**Surface-shaved proteins of Staphylococcus aureus NCTC 8325 treated with sorafenib versus vehicle**

Sorafenib is an anti-cancer multikinase inhibitor that was found to kill methicillin-resistant Staphylococcus aureus. Intact S. aureus NCTC 8325 cells were exposed to a sub-inhibitory dose (about half the minimal inhibitory concentration) of sorafenib or DMSO vehicle. Proteins exposed on the cell surface were then released by brief trypsin treatment of the intact cells. The study proposes that sorafenib and its analogs stimulate protein secretion by acting on signal peptidase IB and also inhibit menaquinone biosynthesis.

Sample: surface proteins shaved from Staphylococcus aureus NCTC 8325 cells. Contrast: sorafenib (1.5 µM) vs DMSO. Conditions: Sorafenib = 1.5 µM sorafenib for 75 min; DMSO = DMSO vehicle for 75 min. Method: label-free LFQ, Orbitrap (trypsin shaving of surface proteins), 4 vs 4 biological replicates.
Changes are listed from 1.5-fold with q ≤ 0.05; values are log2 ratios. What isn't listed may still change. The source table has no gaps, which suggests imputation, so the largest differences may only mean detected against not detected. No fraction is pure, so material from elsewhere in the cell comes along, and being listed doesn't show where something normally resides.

Of 752 proteins compared, 1 was higher and 2 lower in “Sorafenib” than in “DMSO”.

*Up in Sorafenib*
SAOUHSC_01490 – DNA-binding protein HU, putative  +1.1, 4/4 agree, q=0.02

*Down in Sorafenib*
tgt – Queuine tRNA-ribosyltransferase  -3.2, 4/4 agree, q=0.02
sbi – Immunoglobulin-binding protein Sbi  -1.9, 4/4 agree, q=0.02

The immunoglobulin-binding protein Sbi, which is both envelope-associated and released into the medium, was lower on sorafenib-treated cells. Trypsin shaving also picks up cytoplasmic proteins such as the nucleoid protein HU and queuine tRNA-ribosyltransferase from the few cells that lyse, so changes in these may reflect lysis rather than surface display.